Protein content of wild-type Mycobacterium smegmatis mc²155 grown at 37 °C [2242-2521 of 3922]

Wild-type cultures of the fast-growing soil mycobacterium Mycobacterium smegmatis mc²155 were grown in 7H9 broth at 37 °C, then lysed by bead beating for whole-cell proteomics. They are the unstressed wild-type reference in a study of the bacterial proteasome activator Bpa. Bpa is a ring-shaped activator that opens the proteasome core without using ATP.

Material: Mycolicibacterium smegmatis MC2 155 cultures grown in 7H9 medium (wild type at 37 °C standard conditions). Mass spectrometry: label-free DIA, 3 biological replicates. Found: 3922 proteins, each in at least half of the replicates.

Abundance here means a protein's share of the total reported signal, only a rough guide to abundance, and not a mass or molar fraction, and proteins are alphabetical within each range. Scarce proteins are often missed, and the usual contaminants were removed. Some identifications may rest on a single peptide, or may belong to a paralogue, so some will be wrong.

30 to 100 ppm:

| gene name | protein |
| --- | --- |
| crgA | Cell division protein CrgA |
| ehuA | Ectoine/hydroxyectoine ABC transporter, ATP-binding protein |
| galK | Galactokinase |
| hutI | Imidazolonepropionase |
| iolG | Inositol 2-dehydrogenase |
| lys1 | Saccharopine dehydrogenase |
| mgtE | Magnesium transporter MgtE |
| MSMEG_0118 | Zinc finger CGNR domain-containing protein |
| MSMEG_0366 | Uncharacterized protein |
| MSMEG_0448 | Transcriptional regulator, MarR family protein |
| MSMEG_0538 | Regulatory protein, MarR |
| MSMEG_0607 | S-adenosyl-L-methionine-dependent methyltransferase |
| MSMEG_0731 | CYTH domain-containing protein |
| MSMEG_0794 | SGNH hydrolase-type esterase domain-containing protein |
| MSMEG_0926 | DUF2505 domain-containing protein |
| MSMEG_0940 | Transmembrane protein |
| MSMEG_1008 | 2-isopropylmalate synthase LeuA allosteric (dimerisation) domain-containing protein |
| MSMEG_1102 | Twin-arginine translocation pathway signal |
| MSMEG_1138 | Alcohol dehydrogenase 1 |
| MSMEG_1145 | Virulence factor Mce family protein |
| MSMEG_1221 | Rifampin ADP-ribosyl transferase |
| MSMEG_1262 | Uncharacterized protein |
| MSMEG_1395 | Lipoprotein, putative |
| MSMEG_1420 | Probable transcriptional regulatory protein |
| MSMEG_1645 | NADH:flavin oxidoreductase/nadh oxidase |
| MSMEG_1671 | Succinate dehydrogenase hydrophobic membrane anchor protein SdhD |
| MSMEG_1749 | Putative monooxygenase |
| MSMEG_1854 | Valosin containing protein-1 |
| MSMEG_1893 | UbiE/COQ5 methyltransferase |
| MSMEG_2156 | NmrA-like domain-containing protein |
| MSMEG_2164 | Transcriptional regulator, putative |
| MSMEG_2279 | 3-hydroxyacyl-CoA dehydrogenase type-2 |
| MSMEG_2381 | Peptidase S9 prolyl oligopeptidase catalytic domain-containing protein |
| MSMEG_2465 | Adenine deaminase |
| MSMEG_2498 | DUF3830 domain-containing protein |
| MSMEG_2626 | YlxR domain-containing protein |
| MSMEG_2644 | Putative hydrolase |
| MSMEG_2733 | Uncharacterized protein |
| MSMEG_2902 | Hydrolase, putative |
| MSMEG_3010 | Acetyl-hydrolase |
| MSMEG_3187 | Putative acyltransferase domain protein |
| MSMEG_3254 | RDD family protein, putative |
| MSMEG_3358 | YaeQ protein |
| MSMEG_3493 | Putative secreted protein |
| MSMEG_3540 | Uncharacterized protein |
| MSMEG_3637 | CBS domain protein |
| MSMEG_3677 | Serine/threonine protein kinase |
| MSMEG_3783 | Acyl-CoA dehydrogenase |
| MSMEG_3790 | RNA methyltransferase, TrmH family protein |
| MSMEG_3806 | Winged helix DNA-binding domain-containing protein |
| MSMEG_3830 | 3-oxoacyl-[acyl-carrier-protein] reductase |
| MSMEG_4064 | Zinc-binding alcohol dehydrogenase |
| MSMEG_4187 | Cell envelope protein |
| MSMEG_4334 | Flavoprotein |
| MSMEG_4511 | Linear gramicidin synthetase subunit B |
| MSMEG_4658 | Sugar ABC transporter substrate-binding protein |
| MSMEG_4731 | Acyl-CoA synthase |
| MSMEG_4849 | Carveol dehydrogenase |
| MSMEG_4900 | Pks14 protein |
| MSMEG_5015 | Secreted protein |
| MSMEG_5060 | ABC transporter, permease protein SugA |
| MSMEG_5148 | CTP pyrophosphohydrolase |
| MSMEG_5234 | Short-chain dehydrogenase/reductase SDR |
| MSMEG_5272 | Conserved exported protein |
| MSMEG_5281 | LpqV protein |
| MSMEG_5300 | Short-chain type dehydrogenase/reductase |
| MSMEG_5330 | SIS domain protein |
| MSMEG_5340 | TetR-family protein transcriptional regulator |
| MSMEG_5345 | Glycosyl hydrolases family protein 16 |
| MSMEG_5694 | DUF2771 domain-containing protein |
| MSMEG_5719 | Oxidoreductase |
| MSMEG_6160 | ATP-dependent rna helicase, dead/deah box family protein |
| MSMEG_6176 | 2-dehydro-3-deoxy-6-phosphogalactonate aldolase |
| MSMEG_6214 | GatB/Yqey domain protein |
| MSMEG_6281 | N-acetylmuramoyl-L-alanine amidase |
| MSMEG_6362 | Quinone oxidoreductase |
| MSMEG_6487 | 2-hydroxy-3-carboxy-6-oxo-7-methylocta-2, 4-dienoate decarboxylase |
| MSMEG_6521 | Sulfate/thiosulfate import ATP-binding protein CysA 2 |
| MSMEG_6583 | Antigen 85-C |
| MSMEG_6590 | SnoaL-like domain-containing protein |
| MSMEG_6645 | 2-methylcitrate dehydratase 2 |
| MSMEG_6747 | Oxidoreductase |
| MSMEG_6936 | Acetyltransferase |
| recD | RecBCD enzyme subunit RecD |
| xerC | Tyrosine recombinase XerC |

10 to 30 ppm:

| gene | name |
| --- | --- |
| aspA | Aspartate ammonia-lyase |
| clpS | ATP-dependent Clp protease adapter protein ClpS |
| cobB | Hydrogenobyrinate a,c-diamide synthase |
| cobD | Cobalamin biosynthesis protein CobD |
| cobQ | Cobyric acid synthase |
| ctpE | Calcium-transporting ATPase CtpE |
| doc | Toxin Doc |
| fbiD | Phosphoenolpyruvate guanylyltransferase |
| ligC | DNA ligase C1 |
| mhpA | 3-(3-hydroxy-phenyl)propionate/3-hydroxycinnamic acid hydroxylase |
| mmpS4 | MmpS4 protein |
| mobA | Probable molybdenum cofactor guanylyltransferase |
| MSMEG_0070 | Uncharacterized protein |
| MSMEG_0098 | Methyltransferase |
| MSMEG_0116 | Taurine import ATP-binding protein TauB |
| MSMEG_0198 | Acyl-CoA dehydrogenase, C-domain protein |
| MSMEG_0365 | DUF1023 domain-containing protein |
| MSMEG_0465 | Transcriptional regulator, TetR family protein |
| MSMEG_0546 | Methyltransferase type 12 domain-containing protein |
| MSMEG_0553 | Probable sugar ABC transporter, substrate-binding protein, putative |
| MSMEG_0563 | Uncharacterized protein |
| MSMEG_0586 | Stas domain, putative |
| MSMEG_0655 | Glucose 1-dehydrogenase, putative |
| MSMEG_0663 | TetR-family protein transcriptional regulator |
| MSMEG_0665 | Sarcosine oxidase subunit beta, putative |
| MSMEG_0684 | Aldehyde oxidase and xanthine dehydrogenase, molybdopterin binding |
| MSMEG_0712 | Transcriptional regulator, TetR family protein |
| MSMEG_0714 | Acyl-CoA dehydrogenase |
| MSMEG_0781 | Amino acid permease |
| MSMEG_0795 | ABC transporter ATP-binding protein |
| MSMEG_0796 | ABC transporter integral membrane subunit |
| MSMEG_0810 | Putative pyrimidine permease RutG |
| MSMEG_0845 | Multisubunit Na+/H+ antiporter |
| MSMEG_0902 | Cyclopropane-fatty-acyl-phospholipid synthase 1 |
| MSMEG_0929 | ErfK/YbiS/YcfS/YnhG family protein |
| MSMEG_0932 | ROK family protein |
| MSMEG_0942 | DAGKc domain-containing protein |
| MSMEG_0971 | Thioredoxin domain-containing protein |
| MSMEG_0977 | DUF4229 domain-containing protein |
| MSMEG_1063 | Uncharacterized protein |
| MSMEG_1067 | VOC domain-containing protein |
| MSMEG_1156 | Dihydrodipicolinate synthetase |
| MSMEG_1180 | N-carbamoyl-L-amino acid hydrolase |
| MSMEG_1226 | Sulfatase-modifying factor 1 |
| MSMEG_1268 | Nudix hydrolase |
| MSMEG_1286 | Sulfatase family protein |
| MSMEG_1415 | AsnC-family protein transcriptional regulator |
| MSMEG_1599 | RNA polymerase sigma-70 factor |
| MSMEG_1639 | Uncharacterized protein |
| MSMEG_1758 | Uncharacterized protein |
| MSMEG_1817 | Probable conserved transmembrane protein |
| MSMEG_1824 | Transcriptional regulator, LytR family protein |
| MSMEG_1827 | Hydrolase, nudix family protein, putative |
| MSMEG_1940 | Hydrolase, alpha/beta fold family protein |
| MSMEG_1958 | Endopeptidase La |
| MSMEG_1977 | Alcohol dehydrogenase |
| MSMEG_1986 | Tartrate dehydrogenase |
| MSMEG_1998 | Hydrolase, alpha/beta fold family protein |
| MSMEG_2046 | GlcNAc-PI de-N-acetylase family protein |
| MSMEG_2142 | Gp36 protein |
| MSMEG_2208 | Acyl-CoA dehydrogenase |
| MSMEG_2261 | DUF1641 domain-containing protein |
| MSMEG_2376 | Uncharacterized protein |
| MSMEG_2458 | SsuA/THI5-like domain-containing protein |
| MSMEG_2472 | AsnC-family protein transcriptional regulator |
| MSMEG_2476 | MarR family protein transcriptional regulatory protein |
| MSMEG_2487 | 4-aminobutyrate aminotransferase |
| MSMEG_2582 | Uncharacterized protein |
| MSMEG_2756 | DUF7455 domain-containing protein |
| MSMEG_2793 | Sensor-type histidine kinase PrrB |
| MSMEG_2898 | Transcriptional regulator, TetR family protein |
| MSMEG_2936 | Hydrolase, nudix family protein |
| MSMEG_2953 | Ethyl tert-butyl ether degradation EthD |
| MSMEG_2957 | Mycothiol-dependent maleylpyruvate isomerase metal-binding domain-containing protein |
| MSMEG_2998 | DinB-like domain-containing protein |
| MSMEG_3000 | Metallopeptidase, zinc binding |
| MSMEG_3126 | SUF system FeS assembly protein, NifU family protein |
| MSMEG_3137 | Oxidoreductase |
| MSMEG_3175 | Pseudouridine synthase |
| MSMEG_3198 | Hydrolase, NUDIX family protein |
| MSMEG_3244 | Uncharacterized protein |
| MSMEG_3262 | L-xylulose reductase |
| MSMEG_3301 | Luciferase-like domain-containing protein |
| MSMEG_3319 | Repressor protein |
| MSMEG_3357 | Metal-dependent phosphohydrolase, HD subdomain |
| MSMEG_3442 | Cyclohexadienyl dehydratase |
| MSMEG_3469 | TetR family protein transcriptional regulator |
| MSMEG_3560 | VOC domain-containing protein |
| MSMEG_3602 | Ribose transport ATP-binding protein RbsA |
| MSMEG_3644 | Transcriptional regulator, MerR family protein |
| MSMEG_3828 | Glutamine synthetase |
| MSMEG_3851 | LppI protein |
| MSMEG_3855 | Lipoprotein |
| MSMEG_3882 | Glyoxalase family protein |
| MSMEG_3955 | Homotrimeric NAD(P)H:flavin mononucleotide oxidoreductase |
| MSMEG_3959 | Transcriptional regulator |
| MSMEG_3977 | Luciferase-like domain-containing protein |
| MSMEG_3988 | Transcriptional regulator, AsnC family protein |
| MSMEG_4145 | Cupin 2 protein |
| MSMEG_4172 | D-ribose-binding periplasmic protein RbsB |
| MSMEG_4176 | Activator of Hsp90 ATPase homologue 1/2-like C-terminal domain-containing protein |
| MSMEG_4282 | Uncharacterized protein |
| MSMEG_4347 | SAM dependent carboxyl methyltransferase |
| MSMEG_4348 | Acetolactate synthase large subunit |
| MSMEG_4400 | Alcohol dehydrogenase, zinc-containing |
| MSMEG_4456 | Carboxymuconolactone decarboxylase family protein |
| MSMEG_4475 | LppP protein |
| MSMEG_4492 | Amidase |
| MSMEG_4538 | Cysteine desulfurase |
| MSMEG_4567 | Transglutaminase-like domain-containing protein |
| MSMEG_4570 | Circularly permuted ATPgrasp domain-containing protein |
| MSMEG_4582 | VWA containing CoxE-like protein |
| MSMEG_4653 | AP endonuclease, family protein 2 superfamily protein |
| MSMEG_4682 | Na+/H+ antiporter |
| MSMEG_4714 | MoaC domain protein |
| MSMEG_4735 | Glycosyltransferase family 2 protein |
| MSMEG_4834 | L-carnitine dehydratase/bile acid-inducible protein F |
| MSMEG_4919 | DUF3817 domain-containing protein |
| MSMEG_4990 | DNA-binding response regulator |
| MSMEG_5007 | LprB protein |
| MSMEG_5014 | Copper-translocating P-type ATPase |
| MSMEG_5018 | Adenylate and Guanylate cyclase catalytic domain protein |
| MSMEG_5024 | T/U mismatch-specific DNA glycosylase |
| MSMEG_5043 | LprE protein |
| MSMEG_5083 | DivIVA domain-containing protein |
| MSMEG_5101 | ESX-1 secretion-associated protein |
| MSMEG_5130 | Probable monoacyl phosphatidylinositol tetramannoside-binding protein LpqW |
| MSMEG_5165 | Integral membrane protein |
| MSMEG_5169 | DUF5302 domain-containing protein |
| MSMEG_5172 | Uncharacterized protein |
| MSMEG_5189 | Oxidoreductase |
| MSMEG_5213 | Guanylate cyclase |
| MSMEG_5216 | Glyoxalase family protein |
| MSMEG_5242 | Diacylglycerol O-acyltransferase |
| MSMEG_5259 | Spermatogenesis-associated protein 20-like TRX domain-containing protein |
| MSMEG_5352 | N-acetyltransferase domain-containing protein |
| MSMEG_5362 | Transmembrane protein |
| MSMEG_5363 | Uncharacterized protein |
| MSMEG_5424 | Transcriptional regulator, TetR family protein |
| MSMEG_5504 | Conserved secreted protein |
| MSMEG_5509 | Metallo-beta-lactamase domain-containing protein |
| MSMEG_5544 | Oxidoreductase, short chain dehydrogenase/reductase family protein |
| MSMEG_5566 | Transcriptional regulator |
| MSMEG_5594 | Ferredoxin-dependent glutamate synthase |
| MSMEG_5699 | ThiS family protein |
| MSMEG_5704 | Uncharacterized protein |
| MSMEG_5788 | Integral membrane protein |
| MSMEG_5846 | NikQ protein |
| MSMEG_5851 | Putative esterase superfamily protein |
| MSMEG_5865 | Nuclear transport factor 2 family protein |
| MSMEG_5867 | Nuclear transport factor 2 (NTF2) domain superfamily protein |
| MSMEG_5897 | Virulence factor mce family protein |
| MSMEG_5921 | ChsH2 C-terminal OB-fold domain-containing protein |
| MSMEG_5996 | Acetyl-CoA acetyltransferase |
| MSMEG_6011 | Short chain dehydrogenase |
| MSMEG_6032 | Transcriptional regulator, TetR family protein |
| MSMEG_6044 | HTH-type transcriptional regulator MSMEG_6044/MSMEI_5883 |
| MSMEG_6112 | Hydrolase |
| MSMEG_6135 | Uncharacterized protein |
| MSMEG_6141 | N-acyl-D-glutamate amidohydrolase |
| MSMEG_6177 | Galactonate dehydratase |
| MSMEG_6184 | Hydrolase, alpha/beta fold family protein |
| MSMEG_6198 | DNA-binding protein, putative |
| MSMEG_6234 | CBS domain pair protein |
| MSMEG_6251 | PknH-like extracellular domain-containing protein |
| MSMEG_6275 | DNA polymerase III subunit epsilon |
| MSMEG_6288 | Transmembrane protein |
| MSMEG_6338 | Phosphoglycerate mutase family protein, putative |
| MSMEG_6343 | Phosphoesterase |
| MSMEG_6354 | Serine esterase, cutinase family protein |
| MSMEG_6361 | Transcriptional regulator, MarR family protein |
| MSMEG_6372 | Membrane protein |
| MSMEG_6400 | Probable conserved transmembrane protein |
| MSMEG_6401 | Decaprenyl-phosphate phosphoribosyltransferase |
| MSMEG_6414 | Septum formation-related domain-containing protein |
| MSMEG_6451 | Transcriptional regulator, ArsR family protein |
| MSMEG_6464 | Thioesterase domain-containing protein |
| MSMEG_6475 | SnoaL-like domain-containing protein |
| MSMEG_6558 | Putative enoyl-CoA hydratase |
| MSMEG_6591 | Aminotransferase, class V family protein |
| MSMEG_6626 | Short-chain dehydrogenase/reductase SDR |
| MSMEG_6753 | Oxidoreductase, short chain dehydrogenase/reductase family protein |
| MSMEG_6791 | 3-hydroxybutyryl-CoA dehydrogenase |
| MSMEG_6815 | Secreted protein |
| MSMEG_6829 | Transcriptional regulatory protein |
| MSMEG_6862 | Putative transcription regulator |
| MSMEG_6927 | MutT/nudix family protein |
| nadD | Probable nicotinate-nucleotide adenylyltransferase |
| pgsA | CDP-diacylglycerol--glycerol-3-phosphate 3-phosphatidyltransferase |
| pknG | Serine/threonine-protein kinase PknG |
| pxpA | 5-oxoprolinase subunit A |
| radA | DNA repair protein RadA |
| tadA | tRNA-specific adenosine deaminase |
| truA | tRNA pseudouridine synthase A |
| xseB | Exodeoxyribonuclease 7 small subunit |